**CPM (Carboxypeptidase M), Homo sapiens (entries 1 to 152 of 304)**

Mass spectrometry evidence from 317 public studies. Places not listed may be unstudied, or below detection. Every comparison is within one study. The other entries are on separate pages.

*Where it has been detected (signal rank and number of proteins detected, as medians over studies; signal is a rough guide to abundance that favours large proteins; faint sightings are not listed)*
  amniotic fluid: rank 150 of 1700 (2 studies, 110 to 190)
  sweat: rank 110 of 920 (2 studies, 110 to 120)
  semen: rank 160 of 720 (1 study)
  uterine fluid: rank 320 of 2400 (1 study)
  synovial membrane: rank 580 of 7000 (1 study)
  urine: rank 260 of 990 (12 studies, middle half 160 to 310)
  stratum corneum: rank 500 of 3500 (1 study)
  cultured adipocytes: rank 710 of 6000 (1 study)
  bile: rank 450 of 2000 (2 studies, 340 to 550)
  subcutaneous adipose tissue: rank 560 of 3100 (4 studies, 310 to 990)
  proximal tubular epithelial cells: rank 1000 of 6400 (1 study)
  pleura: rank 1000 of 5500 (1 study)
  3D bone model: rank 800 of 3300 (1 study)
  renal proximal tubular epithelial cells (Homo sapiens with BK polyomavirus): rank 1200 of 7500 (1 study)
  renal proximal tubular epithelial cells: rank 1300 of 7500 (1 study)
  bronchoalveolar lavage fluid: rank 670 of 1900 (4 studies, 470 to 820)
  thoracic aorta: rank 1300 of 6800 (1 study)
  SNU-423 cells: rank 1300 of 6600 (1 study)
  macrophages: rank 1100 of 3600 (2 studies, 940 to 1200)
  visceral adipose tissue: rank 880 of 2400 (2 studies, 840 to 920)
  monocyte-derived macrophages: rank 1100 of 3900 (10 studies, middle half 710 to 1700)
  adipocytes: rank 1100 of 3700 (2 studies, 370 to 1900)
  circulating osteoprogenitor cells: rank 1000 of 2900 (1 study)
  cervical squamous cell carcinoma cells: rank 1600 of 6300 (1 study)
  placenta: rank 1000 of 2500 (1 study)
  skin mast cells: rank 1100 of 2900 (1 study)
  granulosa cells: rank 1400 of 4600 (3 studies, 1400 to 1600)
  glioblastoma: rank 1200 of 3600 (3 studies, 880 to 3200)
  CD4+ T cells: rank 1900 of 7700 (1 study)
  adipose tissue mast cells: rank 1200 of 3000 (1 study)
  white matter: rank 1500 of 4700 (2 studies, 1100 to 1900)
  breast: rank 1600 of 5000 (2 studies)
  brown adipocytes: rank 1300 of 3100 (1 study)
  NCI-H1568 cells: rank 2000 of 7200 (1 study)
  LPS141 cells: rank 2200 of 8200 (1 study)
  sperm: rank 1200 of 2600 (7 studies, 120 to 1800)
  placental villi: rank 1400 of 3200 (1 study)
  diffuse intrinsic pontine glioma cells: rank 1300 of 2600 (1 study)
  THP-1 cells (Homo sapiens with Semliki Forest virus): rank 1700 of 4900 (1 study)
  mesangial cells: rank 2100 of 6800 (1 study)
  THP-1 macrophages: rank 1900 of 5200 (6 studies, 940 to 3600)
  skin: rank 1600 of 3700 (5 studies, 180 to 2800)
  OVCAR-3 cells: rank 2400 of 8700 (2 studies, 760 to 4000)
  glomeruli: rank 1600 of 4000 (2 studies, 1300 to 2000)
  cerebrospinal fluid: rank 980 of 1400 (2 studies, 870 to 1100)
  THP-1 cells: rank 1900 of 5100 (15 studies, middle half 1200 to 2300)
  Huh7 cells: rank 2400 of 7800 (6 studies, 1300 to 3400)
  Huh7 cells (Homo sapiens with SARS coronavirus): rank 2200 of 6500 (1 study)
  craniopharyngioma: rank 2000 of 5300 (1 study)
  glomerulus: rank 1200 of 1900 (3 studies, 1000 to 2400)
  hepatocyte spheroids: rank 1600 of 3100 (1 study)
  sonicate fluid: rank 1500 of 2700 (1 study)
  epithelial cells: rank 1500 of 2900 (1 study)
  epithelium overlying fibroblastic foci: rank 1500 of 2500 (1 study)
  temporal artery: rank 1900 of 4200 (1 study)
  skull: rank 1700 of 3300 (1 study)
  placental villi (Homo sapiens with Zika virus): rank 1700 of 3200 (1 study)
  stem cell-derived islets: rank 2000 of 4700 (1 study)
  lung: rank 2500 of 7300 (4 studies, 1700 to 3200)
  OMM2.5 cells: rank 1700 of 3400 (1 study)
  muscle-tendon tissue: rank 1600 of 3000 (1 study)
  THP-1 macrophages (Homo sapiens with Vaccinia virus): rank 2500 of 7200 (1 study)
  primary hepatocytes: rank 2200 of 5400 (2 studies, 2100 to 2400)
  COR-L24 cells: rank 2800 of 8500 (1 study)
  osteosarcoma cells: rank 2600 of 7100 (1 study)
  iPSC-derived macrophages: rank 2100 of 4500 (4 studies, 1600 to 3600)
  AML cells: rank 2500 of 6200 (2 studies, 1700 to 3300)
  TT cells: rank 2900 of 8100 (1 study)
  ovarian clear cell carcinoma cells: rank 2500 of 6100 (1 study)
  colon: rank 2200 of 4800 (3 studies, 1400 to 3400)
  substantia nigra: rank 2400 of 5200 (1 study)
  Huh7 cells (Homo sapiens with MERS coronavirus): rank 2700 of 6900 (1 study)
  kidney tubular epithelial cells: rank 3200 of 9200 (1 study)
  skin organoid epidermis: rank 2800 of 7100 (1 study)
  kidney: rank 2100 of 3900 (5 studies, 1700 to 2300)
  iPSC-derived endothelial cells: rank 2800 of 6700 (1 study)
  small airway: rank 1700 of 2600 (1 study)
  tumor-associated macrophages: rank 2300 of 4700 (2 studies, 1000 to 3600)
  myotubes: rank 1700 of 2500 (1 study)
  adrenal medulla: rank 1700 of 2400 (1 study)
  bile duct: rank 2300 of 4600 (1 study)
  cerebral cortex: rank 2500 of 5500 (3 studies, 1300 to 3000)
  skin-derived mast cells: rank 2200 of 4100 (1 study)
  OCI-AML3 cells: rank 2500 of 5200 (2 studies, 2000 to 3000)
  kidney cortex: rank 2700 of 6200 (1 study)
  SK-OV-3 cells: rank 1900 of 2900 (1 study)
  DU145 cells: rank 2800 of 6200 (2 studies, 2100 to 3500)
  H1944 cells: rank 1800 of 2700 (1 study)
  pheochromocytoma cells: rank 2100 of 3600 (1 study)
  RPTEC/TERT1 cells: rank 2300 of 4000 (1 study)
  H1299 cells: rank 3200 of 7500 (2 studies, 3100 to 3300)
  H1975 cells: rank 2000 of 3000 (1 study)
  organotypic epidermis: rank 3000 of 6700 (1 study)
  NCI-H660 cells: rank 3600 of 9500 (1 study)
  premotor cortex: rank 2300 of 3700 (1 study)
  lung tumor: rank 2700 of 5100 (4 studies, 2100 to 3400)
  ovarian tumor: rank 3000 of 6400 (1 study)
  carotid atherosclerotic plaque: rank 2600 of 4400 (1 study)
  NCI-H1975 cells: rank 3400 of 7900 (1 study)
  ovarian carcinoma: rank 2600 of 4400 (1 study)
  occipital cortex: rank 2400 of 3800 (1 study)
  iPSC-derived microglia: rank 3100 of 6500 (3 studies, 860 to 4200)
  RERF-LC-KJ cells: rank 2200 of 3300 (1 study)
  Hep3B2.1-7 cells: rank 3300 of 6600 (1 study)
  OCI-AML2 cells: rank 3100 of 6100 (1 study)
  microglia: rank 3400 of 7200 (1 study)
  Calu-3 cells (Homo sapiens with Severe acute respiratory syndrome coronavirus 2): rank 3500 of 7400 (1 study)
  monocyte-derived mature dendritic cells (Homo sapiens with Human alphaherpesvirus 1): rank 2600 of 3900 (1 study)
  HFFF2 cells (Homo sapiens with Human betaherpesvirus 5): rank 3400 of 6800 (1 study)
  22Rv1 cells: rank 3000 of 5100 (1 study)
  adrenal gland: rank 2900 of 4900 (2 studies, 1800 to 4000)
  parietal cortex: rank 2500 of 3700 (1 study)
  kidney tubulointerstitium: rank 3500 of 6800 (1 study)
  hippocampus: rank 2800 of 4500 (2 studies, 2600 to 3100)
  U937 cells: rank 2800 of 4400 (1 study)
  coronary artery smooth muscle cells: rank 2600 of 3800 (1 study)
  MV4-11 cells: rank 3500 of 6700 (3 studies, 960 to 4100)
  monocyte-derived mature dendritic cells (Homo sapiens with Human alphaherpesvirus 2): rank 2700 of 3900 (1 study)
  prefrontal cortex: rank 4000 of 8500 (1 study)
  NIH:OVCAR-3 cells: rank 3000 of 4900 (1 study)
  brain: rank 3100 of 5100 (1 study)
  brainstem: rank 2800 of 4000 (1 study)
  liver: rank 3200 of 5200 (6 studies, 1800 to 4100)
  bone marrow mesenchymal stem cells: rank 3800 of 7100 (1 study)
  OV231 cells: rank 3800 of 7200 (1 study)
  MM1 cells: rank 3400 of 5900 (1 study)
  melanoma: rank 3600 of 6100 (2 studies, 2600 to 4600)
  SK-MEL-2 cells: rank 4200 of 8000 (1 study)
  BT-549 cells: rank 4000 of 7500 (1 study)
  vertebra: rank 3500 of 5700 (1 study)
  frontal cortex: rank 3400 of 5300 (2 studies, 2500 to 4400)
  Mono-Mac-6 cells: rank 3600 of 6000 (1 study)
  A549 cells (Homo sapiens with Influenza A virus): rank 4500 of 8800 (2 studies, 3500 to 5400)
  A549 cells: rank 4100 of 7200 (5 studies, 3600 to 5900)
  dermal fibroblasts: rank 3900 of 6400 (3 studies, 3500 to 4300)
  pelvis: rank 3600 of 5400 (1 study)
  induced hepatocytes: rank 3700 of 5900 (1 study)
  MM6 cells: rank 3800 of 5900 (1 study)
  LGG275 astrocytoma cells: rank 3700 of 5300 (1 study)
  heart left ventricle: rank 3800 of 5500 (1 study)
  SKM-1 cells: rank 4000 of 6000 (1 study)
  testis: rank 3900 of 5700 (1 study)
  SK-MEL-28 cells: rank 5400 of 11000 (1 study)
  colon goblet cells: rank 4300 of 6800 (1 study)
  colon organoids: rank 4400 of 6800 (1 study)
  DAOY cells: rank 4600 of 7000 (1 study)
  metastatic pancreatic ductal adenocarcinoma tumor: rank 4600 of 7000 (1 study)
  exocrine pancreas: rank 4500 of 6700 (1 study)
  osteoblasts: rank 4600 of 7100 (1 study)
  pancreatic tumor: rank 5000 of 7600 (1 study)
  NALM-6 cells: rank 5200 of 8100 (1 study)
  colorectal tumor: rank 6100 of 10000 (1 study)